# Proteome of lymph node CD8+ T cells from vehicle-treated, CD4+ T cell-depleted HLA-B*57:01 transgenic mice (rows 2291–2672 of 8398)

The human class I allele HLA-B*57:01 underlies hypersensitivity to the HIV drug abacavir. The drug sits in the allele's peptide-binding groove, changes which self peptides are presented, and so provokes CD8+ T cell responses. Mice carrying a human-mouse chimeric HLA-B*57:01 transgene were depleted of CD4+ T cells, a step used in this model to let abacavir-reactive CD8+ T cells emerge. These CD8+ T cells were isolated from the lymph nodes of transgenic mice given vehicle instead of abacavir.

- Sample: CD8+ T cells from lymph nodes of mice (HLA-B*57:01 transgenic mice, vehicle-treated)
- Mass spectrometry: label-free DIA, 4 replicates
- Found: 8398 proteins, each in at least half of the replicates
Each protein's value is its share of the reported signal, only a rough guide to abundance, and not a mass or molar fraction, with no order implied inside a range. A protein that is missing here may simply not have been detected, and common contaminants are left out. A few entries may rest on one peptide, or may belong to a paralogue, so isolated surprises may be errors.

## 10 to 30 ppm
- Aacs
- Abcf3
- Abhd16a
- Abraxas1
- Abraxas2
- Acad8
- Aco1
- Acot13
- Actr10
- Adam10
- Adnp
- Agap2
- Ago1
- Akap8l
- Akr1c13
- Alyref
- Ankrd13a
- Ap3m1
- Apaf1
- Apoa1
- Appl1
- Aqr
- Araf
- Arap1
- Arf4
- Arhgap17
- Arl2
- Arl8a
- Asf1a
- Atox1
- Atp11b
- Atp1b3
- Atrx
- Aven
- Avl9
- Bbc3
- Bckdk
- Brd2
- Brk1
- Btf3
- Bud23
- Card19
- Carmil2
- Cars1
- Casp3
- Cbll1
- Ccdc102a
- Ccdc22
- Ccdc47
- Ccdc9
- Cdc123
- Cdc26
- Cdk11b
- Celf1
- Cenpv
- Cep250
- Cep43
- Chd2
- Ciao2b
- Ciapin1
- Clasp2
- Clns1a
- Cmpk2
- Cnih4
- Cnot6l
- Coasy
- Coq9
- Cpne3
- Cpsf1
- Cpsf4
- Cst7
- Cutc
- Cwc27
- Cxxc1
- Dazap1
- Dck
- Dctn4
- Dctn5
- Ddx10
- Degs1
- Dennd4b
- Dgkz
- Dglucy
- Dhx29
- Dhx36
- Dhx8
- Dido1
- Dnajc10
- Dnm1
- Dok2
- Dpp9
- Dync1i2
- Ech1
- Echdc1
- Eci1
- Ecsit
- Eef1e1
- Eif2b5
- Eif3j1/Eif3j2
- Eif4e2
- Elp3
- Emc2
- Emc8
- Endog
- Espl1
- Ethe1
- Ets1
- Exoc3
- Exosc3
- Ezh1
- Fam210a
- Fhl3
- Fhod1
- Fn1
- Fto
- Fundc2
- Fxn
- Fxr1
- Gadd45gip1
- Galnt1
- Galnt7
- Gapvd1
- Glg1
- Gmeb1
- Gnas
- Gnl1
- Gorasp2
- Gramd2b
- Grwd1
- Gss
- Gstm1
- Gtf2f2
- Gtf2h2
- Guk1
- H2bc9/H2bc4
- Hat1
- Hemk2
- Hspa1b
- Huwe1
- Hvcn1
- Iba57
- Icam2
- Ifih1
- Igkc
- Ilvbl
- Ino80
- Ints5
- Ints6
- Ipo9
- Irf3
- Irgq
- Isg15
- Isy1
- Itk
- Kat6a
- Kat7
- Kdm2a
- Kif20a
- Kpna1
- Lactb
- Lamp1
- Larp1
- Lemd3
- Lig3
- Limk2
- Lipa
- Llph
- Lmf2
- Lrch1
- Lrrc59
- Lrrc7
- Lrrc8c
- Luc7l3
- Ly6c2
- Lyar
- Magt1
- Map2k6
- Mavs
- Med1
- Mepce
- Mettl14
- Mettl3
- Mix23
- Mlec
- Mms19
- Mpc2
- Mphosph10
- Mre11
- Mrpl22
- Mrpl30
- Mrpl46
- Mrps23
- Mrps30
- Mrps35
- Mrps7
- Msra
- Mta3
- Mthfs
- Mtmr3
- Mto1
- Mtpap
- Mtx2
- Myh6
- Myl1
- Myl11
- Nab2
- Nat2
- Ncaph
- Ncln
- Ndrg3
- Ndufs7
- Necap2
- Nek7
- Nelfb
- Nemf
- Nemp1
- Nipbl
- Nle1
- Nop14
- Nploc4
- Nr3c1
- Nrdc
- Nsa2
- Ogfr
- Osbpl8
- Otulin
- Pafah1b2
- Pafah1b3
- Paxbp1
- Pcyox1
- Pdcl3
- Pde3b
- Pdk1
- Pgm3
- Phf6
- Phip
- Pias1
- Pigs
- Pithd1
- Pitpnb
- Pitpnm1
- Plbd1
- Plek
- Pmpcb
- Pnpo
- Pold3
- Polr2e
- Polr2g
- Pom121
- Ppat
- Ppil2
- Ppip5k2
- Ppox
- Ppp1r10
- Ppp1r11
- Ppp1r14b
- Ppp1r2
- Ppp1r9b
- Ppp2r1b
- Ppp5c
- Ppp6r3
- Prpf38b
- Prpsap2
- Prrc1
- Prrc2a
- Prrc2c
- Psmb10
- Psmb5
- Psmb9
- Ptcd3
- Ptp4a2
- Ptpn11
- Ptpn12
- Ptpn22
- Ptpre
- Pus10
- Pus3
- Q80X32 UPF0461 protein C5orf24 homolog
- Rab27a
- Rab2a
- Rars2
- Rasal1
- Rbm26
- Rbm7
- Rcn2
- Rfc2
- Rfk
- Rftn1
- Rhoh
- Riok3
- Rnaseh2c
- Rnf126
- Rnf20
- Rpe
- Rpf2
- Rpl22l1
- Rpp38
- Rps6ka1
- Rrbp1
- Rrs1
- Sap30bp
- Sars2
- Scarb2
- Sec23a
- Selenof
- Septin11
- Septin2
- Sgpl1
- Slc16a1
- Slc25a1
- Slc25a10
- Slc25a22
- Slc30a7
- Smad3
- Smarcc1
- Smarcd1
- Smc4
- Smpd4
- Snap23
- Snf8
- Sp3
- Srbd1
- Stap1
- Strip1
- Stx6
- Stxbp2
- Sumo1
- Suox
- Syne3
- Taf5
- Taf9
- Taok3
- Tasor
- Tbc1d1
- Tbc1d10a
- Tecpr1
- Tfip11
- Thap11
- Thoc1
- Thoc2
- Timm50
- Tmem214
- Tmem33
- Tmlhe
- Tor1b
- Tp53rkb
- Trappc2l
- Trappc6b
- Trappc9
- Triap1
- Trip4
- Trmt5
- Trp53i11
- Tsnax
- Tssc4
- Uap1l1
- Ubxn7
- Uchl5
- Umps
- Unc119b
- Urb1
- Urod
- Usp4
- Usp48
- Utp14a
- Vac14
- Vbp1
- Wdr3
- Wdr4
- Wrnip1
- Xpc
- Ykt6
- Ythdf2
- Zc3h11a
- Zdhhc6
- Znf260
- Znf512
- Znf574
- Znf638
- Znf865
- Zranb2
- Zzef1